# Mus musculus ArhGAP9 (Arhgap9) [Q1HDU4]

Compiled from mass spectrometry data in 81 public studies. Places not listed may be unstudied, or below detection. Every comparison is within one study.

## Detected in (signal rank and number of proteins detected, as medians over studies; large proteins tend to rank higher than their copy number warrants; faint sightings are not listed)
- blood myeloid cells  rank 87 of 6000 (1 study)
- induced regulatory T cells  rank 490 of 3800 (1 study)
- bone marrow neutrophils  rank 600 of 3800 (2 studies, 480 to 730)
- lung neutrophils  rank 680 of 4000 (2 studies, 500 to 860)
- mast cells  rank 970 of 6600 (1 study)
- splenic red pulp macrophages  rank 1500 of 6400 (1 study)
- B cells  rank 1800 of 6800 (2 studies, 1700 to 1800)
- bone marrow-derived macrophages  rank 1800 of 6200 (4 studies, 1600 to 2200)
- bone marrow monocytes  rank 1500 of 4100 (1 study)
- Th2 cells  rank 2000 of 7200 (2 studies, 1400 to 2600)
- spleen B cells  rank 1800 of 5900 (2 studies)
- thymus  rank 2100 of 8000 (1 study)
- Hoxb8-derived neutrophils  rank 1600 of 3900 (1 study)
- blood basophils  rank 1600 of 3700 (1 study)
- CD4+ T cells  rank 2200 of 7100 (6 studies, 650 to 2800)
- Th17 cells  rank 2000 of 6000 (1 study)
- peritoneal mast cells  rank 1900 of 4700 (1 study)
- bone marrow inflammatory monocytes  rank 2300 of 6700 (1 study)
- marginal zone B cells  rank 1900 of 4900 (1 study)
- splenic marginal zone B cells  rank 1900 of 4900 (1 study)
- naive CD4+ T cells  rank 1500 of 3100 (1 study)
- immortalized macrophages  rank 1200 of 1900 (1 study)
- peritoneal macrophages  rank 2400 of 6800 (1 study)
- AML cells  rank 2100 of 5600 (1 study)
- CD8+ T cells  rank 2300 of 6500 (7 studies, 1700 to 4000)
- preosteoclasts  rank 2200 of 5600 (1 study)
- synovial fluid  rank 1400 of 2000 (1 study)
- lymph node T cells  rank 2600 of 7000 (1 study)
- cultured microglia  rank 2600 of 7000 (1 study)
- pelvis  rank 2400 of 6100 (1 study)
- T cells  rank 2300 of 5100 (2 studies, 1800 to 2700)
- forearm bone  rank 2600 of 6400 (1 study)
- bone marrow  rank 2900 of 7600 (2 studies, 2700 to 3100)
- naive CD8+ T cells  rank 2300 of 4700 (2 studies, 2000 to 2700)
- lineage-negative bone marrow cells  rank 2200 of 4000 (1 study)
- cytotoxic T cells  rank 2800 of 6600 (5 studies, 2300 to 3200)
- calvaria  rank 2300 of 4600 (1 study)
- gonadal white adipocytes  rank 3100 of 7600 (1 study)
- femur  rank 2900 of 6200 (1 study)
- BV-2 cells  rank 3300 of 8100 (1 study)
- peritoneal exudate cells  rank 2600 of 4700 (1 study)
- spleen  rank 3300 of 7500 (5 studies, 1500 to 5000)
- IMG microglial cells  rank 3700 of 7700 (2 studies, 3300 to 4100)
- activated B cells  rank 3800 of 7800 (2 studies, 3300 to 4300)
- hematopoietic progenitor cells  rank 3900 of 6600 (1 study)
- blood progenitor cells  rank 4400 of 8300 (1 study)
- lung  rank 4000 of 6600 (4 studies, 3000 to 4400)
- microglia  rank 4100 of 6300 (3 studies, 3600 to 4200)
- ML-1 cells  rank 4700 of 7000 (1 study)
- thoracic aorta  rank 5300 of 7900 (1 study)
- hepatoma cells  rank 6000 of 8600 (1 study)

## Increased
- Myc knockout vs control [splenic follicular B cells from mice, sorted and activated in culture with anti-IgM and IL-4 for 24 h]: 1.5× (n=3)
- MYCi361 vs untreated, both activated [primary B cells from mouse lymph nodes]: 2× (n=3)
- quizartinib (24 h) vs untreated [mouse Ba/F3 cells expressing FLT3-ITD with the insertion in the juxtamembrane domain]: 1.5× (n=4)
- mTOR inhibitor (5 days) vs normal E4.5 [single pre-implantation mouse embryos]: 1.7× (n=4)
- day 4 neutrophils vs day 0 progenitors, control cells [neutrophils differentiated from mouse Hoxb8 cells for 4 days vs mouse Hoxb8 cell-derived progenitors, before differentiation]: 6.3× (n=3)
- CDAHFD vs regular chow [liver of mice]: 2.6× (n=6)
- cerulein-induced acute pancreatitis vs sham [pancreas of mice]: 2.2× (n=6)
- 4 weeks vs 1 week of age [spleen of C57BL/6J mice]: 2.4× (n=10)

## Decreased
- LPS + IL-4 stimulation vs naive [primary B cells from mouse lymph nodes, activated in culture]: 3.3× (n=3)
- activated vs naive [primary B cells from mouse lymph nodes]: 2.3× (n=3)
- LPS and IL-4 (24 h) vs naive [CD19+ B cells sorted from lymph nodes of adult C57BL/6 mice]: 2.5× (n=3)
- TLR9 ligand added vs none, in wild-type B cells stimulated with anti-IgM and anti-CD40 [splenic CD23+ B cells from mice, purified and stimulated in vitro]: 1.5× (n=4)
- anti-CD40 + IL-4 (40 h) vs naive [B cells purified from lymph nodes of adult C57BL/6 mice]: 4.2× (n=3)
- anti-IgM (40 h) vs naive [B cells purified from lymph nodes of adult C57BL/6 mice]: 2.4× (n=3)
- anti-IgM + anti-CD40 (40 h) vs naive [B cells purified from lymph nodes of adult C57BL/6 mice]: 3.6× (n=3)
- anti-IgM + anti-CD40 + IL-4 (40 h) vs naive [B cells purified from lymph nodes of adult C57BL/6 mice]: 4.2× (n=3)
- anti-IgM + IL-4 (40 h) vs naive [B cells purified from lymph nodes of adult C57BL/6 mice]: 3.4× (n=3)
- Candida albicans infection (5 days) vs PBS injection [flow-sorted bone marrow neutrophils of adult mice]: 1.7× (n=3)
- CD3/CD28 activation for 24 h vs non-stimulated, empty vector [primary CD4+ T cells from mice transduced with an empty vector]: 2.4× (n=4)
- CD3/CD28 activation for 48 h vs non-stimulated, empty vector [primary CD4+ T cells from mice transduced with an empty vector]: 3× (n=4)
- CD3/CD28 stimulation for 48 h vs not stimulated, Foxk1 knockout [CD8+ T cells from wild-type mice]: 2.4× (n=4)
- LPS (24 h) vs untreated, in Kdm5b knockout cells [immortalized adult-derived mouse microglial (IMG) cells]: 1.6× (n=3)
- 24 h activation with anti-CD3/CD28 vs resting, young mice [naive CD4+ T cells purified from spleens of mice]: 2.5× (n=3)

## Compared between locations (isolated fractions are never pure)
- sorted mast cells vs total peritoneal exudate cells [Mus musculus]: 3.1× higher (n=6)
- pDC vs cDC1 [Mus musculus]: 1.8× higher (n=4)

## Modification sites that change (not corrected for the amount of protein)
- S197 phosphorylation (Q8QZW8): JAK2 V617F vs wild-type JAK2, both untreated [mouse Ba/F3 pro-B cells expressing JAK2]: 1.6× lower (n=4)
- S197 phosphorylation (Q8QZW8): etoposide (0.5 µM, 4 h) vs untreated [mouse embryonic stem cells grown in SILAC medium]: 2.1× lower (n=2)